## Lipids of primary human omental adipocytes in 3D culture (positive-mode LC-MS)

Primary human omental adipocytes, grown in a 3D organotypic model of the omentum, were cultured alone for 4 hours as the control for co-culture with SKOV3ip1 ovarian cancer cells. The omentum is a fat pad that ovarian cancer commonly colonizes, and adipocytes there are thought to supply lipids to tumour cells. Complex lipids were profiled by reversed-phase UHPLC-QTOF mass spectrometry in positive ion mode.

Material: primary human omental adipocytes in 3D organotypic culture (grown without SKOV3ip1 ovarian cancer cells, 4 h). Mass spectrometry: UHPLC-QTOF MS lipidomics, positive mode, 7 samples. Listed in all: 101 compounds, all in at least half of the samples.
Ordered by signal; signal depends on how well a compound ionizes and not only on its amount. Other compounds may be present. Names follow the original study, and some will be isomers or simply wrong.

1. TG 52:3
2. TG 52:2
3. TG 54:3
4. TG 54:4
5. TG 50:2
6. TG 52:4
7. TG 54:2
8. TG 50:1
9. TG 54:5
10. TG 50:3
11. TG 52:1
12. TG 48:1
13. TG 48:2
14. TG 52:5
15. TG 54:6
16. TG 56:3
17. TG 46:1
18. TG 48:3
19. TG 56:4
20. TG 54:1
21. TG 50:4
22. TG 48:0
23. TG 51:2
24. TG 56:5
25. TG 46:0
26. TG 46:2
27. TG 50:0
28. TG 51:3
29. TG 56:2
30. TG 56:6
31. TG 49:1
32. TG 51:1
33. TG 53:4
34. TG 49:2
35. TG 53:3
36. TG 44:1
37. TG 56:7
38. TG 53:2
39. TG 52:0
40. TG 56:1
41. TG 58:4
42. TG 58:2
43. TG 48:4
44. TG 46:3
45. TG 58:6
46. TG 51:4
47. TG 50:5
48. TG 60:2
49. TG 58:3
50. TG 53:1
51. TG 52:6
52. TG 58:1
53. TG 49:3
54. TG 58:5
55. TG 49:0
56. TG 54:7
57. TG 58:7
58. TG 58:8
59. TG 44:2
60. TG 55:4
61. TG 58:9
62. TG 14:0_14:0_14:0
63. TG 60:3
64. TG 42:0
65. TG 55:2
66. TG 53:5
67. TG 42:1
68. PC 34:2
69. PC 34:1
70. TG 60:4
71. TG 55:1
72. TG 62:2
73. TG 51:0
74. TG 62:3
75. TG 58:10
76. DG 34:1
77. DG 36:3
78. DG 36:2
79. Cholesterol
80. PC P-34:2 or PC O-34:3
81. DG 34:2
82. DG 36:4
83. PE P-34:2
84. PE 18:0_18:1
85. Cer 40:1;O2
86. Cer 42:1;O2
87. Cer 18:1;O2/23:0
88. PC P-34:1 or PC O-34:2
89. DG 38:5
90. PC P-34:0 or PC O-34:1
91. PE P-38:4 or PE O-38:5
92. PE P-36:4 or PE O-36:5
93. PC O-36:3
94. PC P-36:1 or PC O-36:2
95. PE 36:1
96. DG 38:4
97. PC O-32:0
98. PE P-36:2
99. PE O-38:5
100. DG 32:0
101. PC O-38:5

Triacylglycerols built mainly from palmitate, oleate and linoleate chains, such as TG 52:2, TG 52:3 and TG 54:3, fill the top of the list, as expected for cells whose volume is largely a lipid droplet. Membrane lipids such as PC 34:2 and PC 34:1 rank far below dozens of triacylglycerol species, and ionization efficiency differs between lipid classes, so rank across classes is only a rough guide.